# B4DZF2 cDNA FLJ59571, highly similar to Eukaryotic translation initiation factor 4gamma 2 in Homo sapiens

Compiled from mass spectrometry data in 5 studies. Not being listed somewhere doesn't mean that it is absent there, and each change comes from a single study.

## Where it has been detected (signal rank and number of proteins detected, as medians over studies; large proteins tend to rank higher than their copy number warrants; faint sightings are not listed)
T2 cells [rank 290 of 4700 (1 study)]
craniopharyngioma [rank 920 of 5300 (1 study)]
hTERT-BJ-5ta fibroblasts [rank 730 of 2300 (1 study)]
coronary artery smooth muscle cells [rank 1000 of 3600 (2 studies, 1000 to 1100)]